## TG 22:4_36:2

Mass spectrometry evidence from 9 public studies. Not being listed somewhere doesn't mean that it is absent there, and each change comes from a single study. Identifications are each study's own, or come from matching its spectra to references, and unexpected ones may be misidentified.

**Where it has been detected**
- blood plasma (Homo sapiens) [2 studies]
- liver (Mus musculus) [2 studies]
- blood serum (Homo sapiens) [1 study]
- MCF-7 cells (Homo sapiens) [1 study]
- A549 cells (Homo sapiens) [1 study]
- bone marrow-derived macrophages (Mus musculus) [1 study]
- liver tumor (Mus musculus) [1 study]

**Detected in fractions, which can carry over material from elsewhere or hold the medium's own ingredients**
- SH-SY5Y cells, endolysosomes (Homo sapiens) [1 study]

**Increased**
- human A549 lung cancer cells with doxycycline-inducible NRF2 shRNA and rescue construct; doxycycline vs no doxycycline, luciferase construct: 1.7× (n=4)
- bone marrow-derived macrophages from male C57BL/6J mice; acetylated LDL preload vs untreated: 14× (n=4)
- bone marrow-derived macrophages from male C57BL/6J mice; TLR3 ligand (48 h) vs untreated: 15× (n=4)
- bone marrow-derived macrophages from male C57BL/6J mice; TLR4 ligand (48 h) vs untreated: 17× (n=4)
- bone marrow-derived macrophages from male C57BL/6J mice; TLR2 ligand (48 h) vs no ligand, both preloaded with acetylated LDL: 1.6× (n=4); this study has 3 more such comparisons
- bone marrow-derived macrophages differentiated in culture from C57BL/6J mice; TLR3 ligand (24 h) vs untreated: 5.1× (n=4)
- bone marrow-derived macrophages differentiated in culture from C57BL/6J mice; TLR4 ligand (24 h) vs untreated: 2.5× (n=4)
- bone marrow-derived macrophages differentiated in culture from C57BL/6J mice; TLR3 ligand (48 h) vs untreated: 24× (n=4)
- bone marrow-derived macrophages differentiated in culture from C57BL/6J mice; TLR4 ligand (48 h) vs untreated: 5.8× (n=4)
- bone marrow-derived macrophages from C57BL/6J mice; TLR3 ligand (48 h) vs untreated: 17× (n=4)
- bone marrow-derived macrophages from C57BL/6J mice; TLR4 ligand (48 h) vs untreated: 9.5× (n=4)
- bone marrow-derived macrophages from C57BL/6J mice; TLR7 ligand (48 h) vs untreated: 5.3× (n=4)
- bone marrow-derived macrophages from C57BL/6J mice; TLR9 ligand (48 h) vs untreated: 13× (n=4)
- bone marrow-derived macrophages from C57BL/6J mice; TLR4 ligand (48 h) vs untreated, in MyD88 knockout: 7.7× (n=4)
- bone marrow-derived macrophages from C57BL/6J mice, wild-type; TLR3 ligand vs untreated: 2.8× (n=4)
- bone marrow-derived macrophages from C57BL/6J mice, IFNAR knockout; TLR4 ligand plus interferon-gamma vs untreated, in IFNAR knockout cells: 2.3× (n=4)
- liver of adult male C57BL/6N mice; high fat diet vs control diet, both PBS injected: 11× (n=4)
- liver of adult male mice; chronic 10% CCl4 vs olive oil control: 2.6× (n=6)
- human MCF-7 breast cancer cells; giredestrant (7 days) vs DMSO: 2× (n=4)
- human MCF-7 breast cancer cells; palbociclib (200 nM, 7 days) vs DMSO: 1.7× (n=4)
- human MCF-7 breast cancer cells; giredestrant plus palbociclib (7 days) vs DMSO: 4.7× (n=4)
- human T-47D breast cancer cells; giredestrant (1 nM, 7 days) vs DMSO: 1.7× (n=4)
- human T-47D breast cancer cells; palbociclib (200 nM, 7 days) vs DMSO: 1.7× (n=4)
- human T-47D breast cancer cells; giredestrant plus palbociclib (7 days) vs DMSO: 1.7× (n=4)

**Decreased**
- bone marrow-derived macrophages from C57BL/6J mice, IFNAR knockout; interferon-gamma vs untreated, in IFNAR knockout cells: 1.7× (n=4)
- bone marrow-derived macrophages from C57BL/6J mice, IFNAR knockout; TLR4 ligand vs untreated, in IFNAR knockout cells: 3.2× (n=4)